## AVL9 (Late secretory pathway protein AVL9 homolog), Homo sapiens (entries 1 to 192 of 384)

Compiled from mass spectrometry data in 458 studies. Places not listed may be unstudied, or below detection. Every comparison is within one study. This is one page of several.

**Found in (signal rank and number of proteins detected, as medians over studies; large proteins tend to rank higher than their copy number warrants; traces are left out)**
  HMy2.C1R cells; #180 of 7700 (1 study)
  temporal cortex; #1100 of 4800 (2 studies, 880 to 1300)
  white matter; #1400 of 6900 (1 study)
  cardiac endothelial cells; #1600 of 8400 (1 study)
  aortic endothelial cells; #1700 of 8600 (1 study)
  blood outgrowth endothelial cells; #1600 of 8300 (1 study)
  liver endothelial cells; #1700 of 8400 (1 study)
  ABC-1 cells; #1100 of 3300 (1 study)
  lung endothelial cells; #1800 of 8500 (1 study)
  brain endothelial cells; #1800 of 8500 (1 study)
  kidney endothelial cells; #1800 of 8500 (1 study)
  SW1463 cells; #1800 of 8600 (1 study)
  germinal vesicle oocytes; #1700 of 6000 (1 study)
  perirhinal cortex; #1600 of 4900 (1 study)
  A-498 cells; #2000 of 7400 (1 study)
  colorectal cancer organoids; #1800 of 6300 (2 studies, 1600 to 2100)
  LS180 cells; #2400 of 11000 (1 study)
  2-cell embryo; #1800 of 6100 (1 study)
  cerebral cortex; #1700 of 5500 (5 studies, 1300 to 2500)
  entorhinal cortex; #1700 of 4800 (1 study)
  cortical organoids; #1900 of 6100 (1 study)
  NCI-H929 cells; #2200 of 8500 (1 study)
  A375R cells; #1900 of 5600 (1 study)
  AsPC-1 cells; #1800 of 5300 (2 studies, 1500 to 2200)
  head and neck squamous cell carcinoma tumor; #2400 of 9200 (1 study)
  GP2d cells; #2000 of 6200 (1 study)
  prostate tumor orthograft (Homo sapiens with Mus musculus); #1400 of 3000 (1 study)
  GSC456 glioblastoma stem cells; #2200 of 7000 (1 study)
  bone marrow mesenchymal stem cells; #2200 of 7100 (1 study)
  middle temporal gyrus; #1500 of 3200 (1 study)
  medulloblastoma tumor; #2400 of 8300 (1 study)
  glioma stem cells; #2200 of 7000 (3 studies, 2100 to 2700)
  prefrontal cortex; #2500 of 8500 (1 study)
  NCI-H660 cells; #2600 of 9500 (1 study)
  SNU-C5 cells (Homo sapiens with Escherichia coli); #2600 of 9100 (1 study)
  CA1 region of hippocampus; #2000 of 5300 (1 study)
  MCF7-TR cells; #1500 of 3100 (1 study)
  K029A cells; #2200 of 6600 (1 study)
  HCT-15 cells; #2000 of 5400 (1 study)
  HT-29 cells; #2700 of 9100 (3 studies, 1800 to 3400)
  HPAF-II cells; #2000 of 4900 (1 study)
  umbilical vein endothelial cells; #2300 of 6500 (1 study)
  SK-BR-3 cells; #2100 of 5700 (2 studies, 1600 to 2700)
  colorectal tumor; #2600 of 8000 (2 studies, 1900 to 3200)
  endothelial colony forming cells; #2600 of 8300 (1 study)
  AML cells; #2300 of 6200 (2 studies, 2000 to 2600)
  SNU-C5 cells; #2600 of 8000 (1 study)
  giant cell tumor of bone cells; #2400 of 7000 (1 study)
  HL-60 cells; #2200 of 5400 (3 studies, 2100 to 2600)
  KM12SM cells; #2400 of 6700 (1 study)
  Kasumi-1 cells; #1900 of 4200 (1 study)
  MAST109 cells; #2800 of 8700 (1 study)
  A549 cells (Homo sapiens with Influenza A virus); #2800 of 8800 (2 studies, 2400 to 3200)
  temporal lobe; #1800 of 3800 (1 study)
  blastocyst; #2300 of 5800 (1 study)
  Calu-3 cells (Homo sapiens with Severe acute respiratory syndrome coronavirus 2); #2600 of 7400 (4 studies, 1900 to 4700)
  SW480 cells; #2700 of 8200 (4 studies, 1700 to 4100)
  substantia nigra; #2200 of 5000 (2 studies, 1400 to 2900)
  KCNR cells; #2900 of 8700 (1 study)
  hippocampus; #2100 of 4800 (3 studies, 1700 to 2400)
  colon goblet cells; #2500 of 6800 (1 study)
  intestinal epithelial cell monolayers; #2300 of 5500 (1 study)
  jejunal enteroids; #2500 of 6700 (1 study)
  lung; #2900 of 8800 (3 studies, 2400 to 5300)
  OCI-Ly1 cells; #2800 of 7900 (1 study)
  sensorimotor cortex; #1800 of 3200 (1 study)
  SK-MEL-28 cells; #3300 of 11000 (1 study)
  IMR-90 cells; #2700 of 7500 (1 study)
  colon organoids; #2300 of 5400 (2 studies, 1900 to 2700)
  cholangiocytes; #2700 of 7500 (1 study)
  exocrine pancreas parenchyma; #2400 of 5900 (1 study)
  osteoblasts; #2700 of 7100 (1 study)
  HCCLM3 cells; #2400 of 5800 (1 study)
  dentate gyrus; #2200 of 4900 (1 study)
  Mast97 cells; #3000 of 8700 (1 study)
  cultured cancer cells; #2900 of 8300 (1 study)
  Huh7 cells (Homo sapiens with SARS coronavirus); #2600 of 6500 (1 study)
  U-87 MG cells; #2800 of 7900 (2 studies, 2800 to 2900)
  osteosarcoma cells; #2700 of 7100 (1 study)
  premotor cortex; #1900 of 3700 (1 study)
  patient-derived tumoroids; #2600 of 6600 (1 study)
  OPM-2 cells; #2900 of 8100 (1 study)
  HUVEC; #3000 of 8500 (3 studies, 1800 to 3600)
  prostate cancer cells; #3200 of 9600 (1 study)
  mammary xenograft tumor (Homo sapiens with Mus musculus); #2900 of 8100 (1 study)
  SK-N-BE(2) cells; #2900 of 7600 (1 study)
  LP-1 cells; #3000 of 8100 (1 study)
  BT-474 cells; #2600 of 6100 (3 studies, 1800 to 2900)
  WM239A cells; #2800 of 7200 (1 study)
  brain; #2300 of 4900 (4 studies, 1800 to 3400)
  hTERT RPE-1 cells; #2900 of 7800 (2 studies, 1800 to 4100)
  T47D cells; #2400 of 5200 (6 studies, 1700 to 3300)
  143B cells; #2300 of 4500 (1 study)
  intestinal organoid monolayers (Homo sapiens with microbial community); #2700 of 6300 (1 study)
  enteroids; #2700 of 6300 (1 study)
  mammary epithelial and breast cancer cell lines; #2200 of 4300 (1 study)
  renal proximal tubular epithelial cells; #2900 of 7500 (1 study)
  melanoma cells; #2900 of 7400 (1 study)
  LS174T cells; #2600 of 6000 (1 study)
  renal proximal tubular epithelial cells (Homo sapiens with BK polyomavirus); #3000 of 7500 (1 study)
  rectal cancer; #2200 of 4000 (1 study)
  Panc 10.05 cells; #2500 of 5500 (1 study)
  hippocampal graft (Homo sapiens with Mus musculus); #3000 of 7600 (1 study)
  pancreatic stroma; #2500 of 5300 (1 study)
  MCF-7 cells; #2800 of 6600 (17 studies, middle half 2200 to 3300)
  A549-hACE2 cells (Homo sapiens with Severe acute respiratory syndrome coronavirus 2); #2800 of 6700 (1 study)
  SCaBER cells; #2600 of 5400 (1 study)
  Ramos cells; #2800 of 6600 (3 studies, 2300 to 4400)
  iPSC-derived cortical neurons; #2400 of 4600 (1 study)
  colon mucosa; #2500 of 4900 (1 study)
  adrenal gland; #2900 of 6900 (2 studies, 2600 to 3300)
  H441 cells; #3100 of 7700 (2 studies, 3000 to 3200)
  jejunal enterocytes; #2800 of 6200 (1 study)
  K562 cells; #2900 of 6500 (18 studies, middle half 2400 to 3200)
  Jurkat cells; #3100 of 7500 (9 studies, middle half 2800 to 3500)
  LS1034 cells; #3200 of 7900 (1 study)
  A2780 cells; #3100 of 7300 (3 studies, 3000 to 3700)
  pancreatic islets; #3000 of 6900 (1 study)
  HCT116 cells; #2900 of 6700 (18 studies, middle half 2700 to 3400)
  MDA-MB-468 cells; #3000 of 6700 (3 studies, 2300 to 3700)
  LNCaP cells; #2900 of 6300 (5 studies, 1900 to 3300)
  KM12C cells; #3000 of 6800 (1 study)
  mesenchymal stem cells; #3000 of 6900 (2 studies, 2400 to 3600)
  KM12 cells; #2700 of 5500 (2 studies, 2000 to 3400)
  OCI-AML2 cells; #2400 of 4400 (1 study)
  KM12L4a cells; #2700 of 5600 (1 study)
  iPSC-derived neuronal cells; #3200 of 7600 (1 study)
  placenta barrier model; #3100 of 7000 (1 study)
  cerebellum; #2200 of 3700 (1 study)
  liver metastasis; #3100 of 7000 (1 study)
  D283 Med cells; #3600 of 9600 (1 study)
  22Rv1 cells; #2800 of 6000 (5 studies, 2400 to 3000)
  A549-hACE2 cells; #3000 of 6700 (1 study)
  NCI-H1568 cells; #3100 of 7200 (1 study)
  MEL202 R625G-DEG cells; #3300 of 7900 (1 study)
  cultured breast cell line; #3100 of 6900 (1 study)
  HPAC cells; #2900 of 6100 (1 study)
  Caco-2 cells; #3100 of 6800 (3 studies, 2700 to 5100)
  foreskin fibroblasts; #3500 of 9000 (1 study)
  MDA-MB-231-LM2 cells; #2800 of 5600 (1 study)
  SW620 cells; #3100 of 6800 (3 studies, 1700 to 4000)
  Capan-2 cells; #2600 of 4900 (1 study)
  lymphoma cell lines; #3600 of 9100 (1 study)
  pancreatic neuroendocrine neoplasm; #3200 of 7000 (1 study)
  PANC-1 cells; #3200 of 7200 (4 studies, 3000 to 3600)
  medulloblastoma; #3300 of 7700 (2 studies, 2400 to 4300)
  granulosa cells; #2900 of 5700 (1 study)
  telencephalic organoids; #2900 of 5900 (1 study)
  Hs 578T cells; #2900 of 5500 (1 study)
  TEX cells; #3200 of 6800 (1 study)
  breast tumor; #2800 of 5400 (2 studies, 2500 to 3200)
  iPSC-derived astrocytes; #3200 of 6900 (2 studies, 2100 to 4300)
  DAOY cells; #3000 of 5900 (2 studies, 1900 to 4000)
  urothelial cells; #3400 of 7500 (1 study)
  olfactory bulb; #2200 of 3300 (1 study)
  pancreas; #3100 of 6200 (3 studies, 2600 to 4300)
  urothelial cells (Homo sapiens with BK polyomavirus); #3400 of 7500 (1 study)
  PC-3 cells; #3200 of 6900 (5 studies, 2600 to 3800)
  jejunal mucosa; #3100 of 6400 (1 study)
  SH-SY5Y cells; #3400 of 7500 (11 studies, middle half 3000 to 4100)
  ES-2 cells; #2700 of 4800 (1 study)
  pancreatic cancer cells; #3300 of 7000 (2 studies, 2900 to 3700)
  MelJuSo cells; #3200 of 6700 (1 study)
  H460 cells; #3200 of 6500 (1 study)
  dermal microvascular endothelial cells; #3300 of 6700 (2 studies, 2800 to 3700)
  MV4-11 cells; #3400 of 7400 (3 studies, 3200 to 3600)
  HT-1080 cells; #3600 of 8200 (3 studies, 2900 to 4500)
  BT-549 cells; #3400 of 7200 (2 studies, 3300 to 3500)
  lung adenocarcinoma cells; #3400 of 7100 (2 studies, 2900 to 3900)
  trophectoderm-like cells; #3700 of 8600 (1 study)
  embryoid bodies; #3900 of 9500 (1 study)
  CaOV3 cells; #2900 of 5000 (1 study)
  U2OS cells; #3500 of 7400 (7 studies, 2800 to 4000)
  blood neutrophils; #2600 of 4200 (4 studies, 2300 to 2800)
  U937 cells; #3100 of 5800 (2 studies, 2700 to 3400)
  glioblastoma cells; #3300 of 6800 (4 studies, 1100 to 4200)
  1321N1 cells; #4200 of 11000 (1 study)
  parietal cortex; #2500 of 3700 (1 study)
  iPSC-derived midbrain dopaminergic neurons; #3400 of 6800 (2 studies, 2700 to 4000)
  cerebral organoids; #3600 of 7500 (3 studies, 3200 to 4300)
  iPSC-derived astrocytes (Homo sapiens with JC polyomavirus); #3600 of 7600 (1 study)
  tumor pericytes; #3100 of 5600 (1 study)
  colorectal adenoma; #3000 of 5200 (2 studies, 2700 to 3200)
  TT cells; #3700 of 8100 (1 study)
  hepatocytes; #3000 of 5200 (2 studies, 2700 to 3300)
  metastatic pancreatic ductal adenocarcinoma tumor; #3500 of 7000 (1 study)
  prostate cancer organoids; #3500 of 7100 (1 study)
  A375 cells; #3700 of 8000 (5 studies, 1500 to 4000)
  iPSC-derived endothelial cells; #3400 of 6700 (1 study)
  exocrine pancreas; #3400 of 6700 (1 study)
  THP-1 macrophages; #3200 of 5500 (4 studies, 2800 to 3700)
  A549 cells; #3600 of 7400 (14 studies, middle half 3000 to 3900)